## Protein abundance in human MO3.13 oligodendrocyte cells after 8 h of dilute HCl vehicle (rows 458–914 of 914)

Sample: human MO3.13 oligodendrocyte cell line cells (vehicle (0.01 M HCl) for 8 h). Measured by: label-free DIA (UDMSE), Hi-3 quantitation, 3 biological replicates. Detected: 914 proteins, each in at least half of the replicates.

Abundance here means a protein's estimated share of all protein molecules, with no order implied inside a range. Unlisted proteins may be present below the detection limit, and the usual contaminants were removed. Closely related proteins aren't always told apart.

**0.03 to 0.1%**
ABCE1 [P61221]; ALDH1B1 [P30837]; ALDOB [P05062]; APEX1 [P27695]; ARL8A/ARL8B [Q96BM9]; ATP6V1A [P38606]; C1QBP [Q07021]; CDC42EP3 [Q9UKI2]; CEP290 [O15078]; COX4I1 [P13073]; CSE1L [P55060]; CTAG2 [O75638]; CTNNB1 [P35222]; DEK [P35659]; EIF2S1 [P05198]; EIF3CL/EIF3C [B5ME19]; EIF3E [P60228]; FDFT1 [P37268]; FLNC [Q14315]; GDI2 [P50395]; H2BC1 [Q96A08]; H2BC19P/H2BC20P [Q6DRA6]; HNRNPA1L2 [Q32P51]; HSPA1A/HSPA1B [P0DMV8]; INA [Q16352].
KIF5B [P33176]; LSM12 [Q3MHD2]; MAT2A [P31153]; MCM6 [Q14566]; MCM8 [Q9UJA3]; MRPL12 [P52815]; MRTO4 [Q9UKD2]; MSN [P26038]; MYH10 [P35580]; NOP58 [Q9Y2X3]; NUDT21 [O43809]; PPP2R1A/PPP2R1B [P30153]; PRDX3 [P30048]; PRPH [P41219]; PSMC3 [P17980]; PSMC5 [P62195]; QKI [Q96PU8]; RAB10 [P61026]; RAB11A/RAB11B [P62491]; RAB7A [P51149]; RELT [Q969Z4]; RPA3 [P35244]; RPGRIP1L [Q68CZ1]; RPL17 [P18621]; RPN2 [P04844].
RPS17 [P08708]; RPS18 [P62269]; SAFB [Q15424]; SF3B2 [Q13435]; SNRPE [P62304]; SNU13 [P55769]; SPTBN1 [Q01082]; STRBP [Q96SI9]; TARDBP [Q13148]; TIAL1/TIA1 [Q01085]; TPD52L2 [O43399]; TYMS [P04818]; XRCC5 [P13010]; YWHAB/SFN [P31946]; YWHAE [P62258]; YWHAZ [P63104].

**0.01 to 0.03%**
ACAT1 [P24752]; ACAT2 [Q9BWD1]; ACO2 [Q99798]; ACSL3 [O95573]; ACTL6A [O96019]; ACTN1 [P12814]; ACTN2 [P35609]; ACTR1A [P61163]; AGR2 [O95994]; AKR1A1 [P14550]; ANXA2 [P07355]; AP2B1 [P63010]; APOF [Q13790]; AQP4 [P55087]; ARCN1 [P48444]; ATF6B/FBXL20/FBXL2 [Q99941]; ATP5PD [O75947]; BCL2L13 [Q9BXK5]; BOD1L1 [Q8NFC6]; BTF3L4 [Q96K17]; BZW2 [Q9Y6E2]; C1QTNF8 [P60827]; C7orf25 [Q9BPX7]; CAMK2D [Q13557]; CAP2 [P40123]; CAPZA2 [P47755]; CASS4 [Q9NQ75]; CBX5 [P45973].
CCT6B [Q92526]; CDK1 [P06493]; CDK3 [Q00526]; CDV3 [Q9UKY7]; CIRBP [Q14011]; CKB [P12277]; CLIC4 [Q9Y696]; CLIP1 [P30622]; CLIP2 [Q9UDT6]; COPS3 [Q9UNS2]; CORO1B [Q9BR76]; COX6B1 [P14854]; CRIP2 [P52943]; CROCC [Q5TZA2]; CRYZ [Q08257]; CSNK2A1/CSNK2A3 [P68400]; CTAG1A [P78358]; CUTA [O60888]; CYB5B [O43169]; DAZAP1 [Q96EP5]; DDAH1 [O94760]; DDOST [P39656]; DDX19B/DDX19A [Q9UMR2]; DDX6 [P26196]; DNMT1 [P26358]; EEF1B2 [P24534]; EIF2S3 [P41091]; EIF3A [Q14152].
EIF3D [O15371]; EIF3F [O00303]; EIF3G [O75821]; EIF4B [P23588]; EIF6 [P56537]; ERP44 [Q9BS26]; ETFA [P13804]; EVPLL [A8MZ36]; FARSA [Q9Y285]; FARSB [Q9NSD9]; FBL/FBLL1 [P22087]; FKBP10 [Q96AY3]; G3BP2 [Q9UN86]; GLUD1 [P00367]; GNAI2 [P04899]; GOT1 [P17174]; GPI [P06744]; GSPT1/GSPT2 [P15170]; GSTP1 [P09211]; H1-10 [Q92522]; HNRNPA0 [Q13151]; HNRNPAB [Q99729]; HNRNPH3 [P31942]; HNRNPR [O43390]; HSD17B12 [Q53GQ0]; HSP90AA2P [Q14568]; HSP90AB3P [Q58FF7]; HSP90B2P [Q58FF3].
HSPA6 [P17066]; ILK [Q13418]; ITGB1 [P05556]; JPT2 [Q9H910]; KCTD12 [Q96CX2]; KIF3C [O14782]; KRT8 [P05787]; LAMC1 [P11047]; LGALS1 [P09382]; LUC7L [Q9NQ29]; MACROH2A1 [O75367]; MANF [P55145]; MAP3K2 [Q9Y2U5]; MAP4K4 [O95819]; MARCKSL1 [P49006]; MARS1 [P56192]; MRFAP1 [Q9Y605]; MT-CO2 [P00403]; MTCH2 [Q9Y6C9]; MYH13 [Q9UKX3]; MYL4 [P12829]; NCAPH [Q15003]; NEFL [P07196]; NOP2 [P46087]; NUP93 [Q8N1F7]; OAT [P04181]; P4HA1 [P13674]; PABPC1 [P11940].
PABPC1L [Q4VXU2]; PABPC4 [Q13310]; PARP1 [P09874]; PCDHGA11 [Q9Y5H2]; PCMT1 [P22061]; PEBP1 [P30086]; PFDN1 [O60925]; PIP5K1A [Q99755]; PPP1CA [P62136]; PPP1CB [P62140]; PPP1R14B [Q96C90]; PSMA1 [P25786]; PSMA2 [P25787]; PSMA7/PSMA8 [O14818]; PSMB1 [P20618]; PSMD1 [Q99460]; PSMD13 [Q9UNM6]; PSMD3 [O43242]; PSMD7 [P51665]; PSME3 [P61289]; PSPC1 [Q8WXF1]; RAB1A [P62820]; RAB33A [Q14088]; RAB6A [P20340]; RAC1/RAC2 [P63000]; RALYL [Q86SE5]; RAP1A/RAP1B [P62834]; RBM14 [Q96PK6].
RBMX/RBMXL1/RBMXL2 [P38159]; RCC1 [P18754]; RCC2 [Q9P258]; RCN1 [Q15293]; RHOA [P61586]; RPA1 [P27694]; RPL26/RPL26L1 [P61254]; RPL28 [P46779]; RPL31 [P62899]; RPL34 [P49207]; RPL3L [Q92901]; RPL9 [P32969]; RPLP1 [P05386]; RPS13 [P62277]; RPS15A [P62244]; RPS16 [P62249]; RPS23 [P62266]; RPS24 [P62847]; RPS28 [P62857]; RPS4Y1 [P22090]; RPS5 [P46782]; RRM1 [P23921]; S100A11 [P31949]; S100A13 [Q99584]; SAE1 [Q9UBE0]; SARNP [P82979]; SCCPDH [Q8NBX0]; SCRN1 [Q12765].
SDHA [P31040]; SEC23A [Q15436]; SEPTIN8 [Q92599]; SF3A1 [Q15459]; SF3B1 [O75533]; SF3B3 [Q15393]; SFXN1 [Q9H9B4]; SLC3A2 [P08195]; SMG1 [Q96Q15]; SMS [P52788]; SND1 [Q7KZF4]; SNRNP200 [O75643]; SNRPB2 [P08579]; SNRPD3 [P62318]; SRI [P30626]; SRP14 [P37108]; SRP19 [P09132]; SRP9 [P49458]; SRSF10 [O75494]; SRSF5 [Q13243]; SSB [P05455]; SSBP1 [Q04837]; ST13P4/ST13/ST13P5 [Q8IZP2]; STMN2 [Q93045]; STMND1 [H3BQB6]; STRAP [Q9Y3F4]; SUB1 [P53999]; SYNCRIP [O60506].
TAGLN2 [P37802]; TIMM13 [Q9Y5L4]; TIMM9 [Q9Y5J7]; TRA2B [P62995]; TTC33 [Q6PID6]; TUBA1C [Q9BQE3]; TUBB1 [Q9H4B7]; TUBB6 [Q9BUF5]; TXLNA [P40222]; TXNL1 [O43396]; UBA2 [Q9UBT2]; UQCRC1 [P31930]; VBP1 [P61758]; VCL [P18206]; VDAC3 [Q9Y277]; VKORC1 [Q9BQB6]; WDR53 [Q7Z5U6]; YBX3 [P16989]; ZNF326 [Q5BKZ1]; ZNF701 [Q9NV72].

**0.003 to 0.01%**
Putative ubiquitin-like protein FUBI-like protein ENSP00000310146 (A6NDN8); ACTN4 [O43707]; AK1 [P00568]; ALDH18A1 [P54886]; ALDH2 [P05091]; ALDH7A1 [P49419]; ALKBH2 [Q6NS38]; AP2M1 [Q96CW1].
API5 [Q9BZZ5]; APRT [P07741]; ARF3/ARF1 [P61204]; ATP5F1D [P30049]; BSG [P35613]; BUB3 [O43684]; BZW1 [Q7L1Q6]; CABP1 [Q9NZU7].
CLIC2 [O15247]; CNN2 [Q99439]; CPSF6 [Q16630]; CYP2S1 [Q96SQ9]; DDT/DDTL [P30046]; DPYSL5 [Q9BPU6]; DUT [P33316]; EDF1 [O60869].
EHD1 [Q9H4M9]; EIF4G2 [P78344]; ENKD1 [Q9H0I2]; ENO3 [P13929]; ERLIN2 [O94905]; FAM90A2P [Q658T7]; FNTA [P49354]; FSTL1 [Q12841].
GATAD2B/GATAD2A [Q8WXI9]; GLRX3 [O76003]; GNA12 [Q03113]; GNAS [Q5JWF2]; GNL3 [Q9BVP2]; GPS1 [Q13098]; GTF2F1 [P35269]; H1-1 [Q02539].
H2AC21 [Q8IUE6]; HADH [Q16836]; HADHA [P40939]; HNRNPF [P52597]; HP1BP3 [Q5SSJ5]; IDH3B [O43837]; KARS1 [Q15046]; LAMB1 [P07942].
LDHAL6B [Q9BYZ2]; LRRC47 [Q8N1G4]; LUC7L2 [Q9Y383]; MOGS [Q13724]; MTPN [P58546]; MYEF2 [Q9P2K5]; MYL1 [P05976]; NARS1 [O43776].
NDUFB10 [O96000]; NEFH [P12036]; NHERF1 [O14745]; NUP50 [Q9UKX7]; PABPC3 [Q9H361]; PCDHGA4 [Q9Y5G9]; PCLO [Q9Y6V0]; PCNP [Q8WW12].
PDCD5 [O14737]; PDCD6IP [Q8WUM4]; PENK [P01210]; PIN1 [Q13526]; PNPLA4 [P41247]; POFUT1 [Q9H488]; PPIAL4C/PPIAL4E/PPIAL4F/… [A0A0B4J2A2]; PPIF [P30405].
PPIL1 [Q9Y3C6]; PPP1CC [P36873]; PRDX4 [Q13162]; PRMT5 [O14744]; PSMB4 [P28070]; PSMD12 [O00232]; PTBP2 [Q9UKA9]; PTMA [P06454].
PYCR1 [P32322]; PYM1 [Q9BRP8]; RAB1B [Q9H0U4]; RAB1C [Q92928]; RAB44 [Q7Z6P3]; RAB6B [Q9NRW1]; RAB8A/RAB35/RAB8B/… [P61006]; RAC3 [P60763].
RDX [P35241]; REXO2 [Q9Y3B8]; RNH1 [P13489]; RPL37A/RPL37AP8 [P61513]; RTRAF [Q9Y224]; S100A4 [P26447]; SCO1 [O75880]; SEC61A1 [P61619].
SERPINI1 [Q99574]; SFXN3 [Q9BWM7]; SGTA [O43765]; SLC25A31 [Q9H0C2]; SLC25A5 [P05141]; SLIRP [Q9GZT3]; SNX1 [Q13596]; SRPRB [Q9Y5M8].
STOML2 [Q9UJZ1]; TAF15 [Q92804]; TARS1 [P26639]; TEX12 [Q9BXU0]; TMEM43 [Q9BTV4]; TMEM71 [Q6P5X7]; TMX1 [Q9H3N1]; TPT1P8 [Q9HAU6].
TRIM72 [Q6ZMU5]; TRPV5 [Q9NQA5]; TUBA8 [Q9NY65]; TUBAL3 [A6NHL2]; TXNDC17 [Q9BRA2]; UBE2V2/UBE2V1 [Q15819]; UCHL1 [P09936]; WARS1 [P23381].
XPO1 [O14980]; XRN2 [Q9H0D6]; YWHAG [P61981].

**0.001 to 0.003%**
BCAT1 [P54687]; BLMH [Q13867]; CAPRIN1 [Q14444]; CCDC124 [Q96CT7]; CHCHD2P9/CHCHD2 [Q5T1J5]; CNPY2 [Q9Y2B0]; CRCP [O75575]; CSNK2B [P67870]; DHX15 [O43143]; DNAJB11 [Q9UBS4]; DSTN [P60981]; ELAC2 [Q9BQ52]; GUK1 [Q16774]; H2AC1 [Q96QV6]; HSP90AA4P [Q58FG1]; ILVBL [A1L0T0]; IPO7 [O95373]; ITSN1/KIN/ITSN2/… [Q15811].
LAP3 [P28838]; LIX1 [Q8N485]; MYL12B/MYL12A [O14950]; NDUFV2 [P19404]; PABPC1L2A [Q5JQF8]; PSMB5 [P28074]; PSMD4 [P55036]; RRS1 [Q15050]; SDCBP [O00560]; SDF4 [Q9BRK5]; SLC7A5 [Q01650]; SRSF11 [Q05519]; SRSF9 [Q13242]; TMED10 [P49755]; YARS1 [P54577]; YWHAH [Q04917]; ZNF428 [Q96B54]; ZNF573 [Q86YE8].

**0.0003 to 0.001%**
ARHGDIA [P52565]; CALCOCO1 [Q9P1Z2]; CFL2 [Q9Y281]; ECHDC1 [Q9NTX5]; ECHS1 [P30084]; HAT1 [O14929]; PSMB3 [P49720]; PTGES3 [Q15185]; RAB39B [Q96DA2]; RALY [Q9UKM9]; RTN4 [Q9NQC3]; TMCO1 [Q9UM00].

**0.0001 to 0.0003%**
CENPV [Q7Z7K6]; PGLS [O95336]; UBE2D2/UBE2D3 [P62837].

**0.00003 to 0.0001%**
ENGASE [Q8NFI3].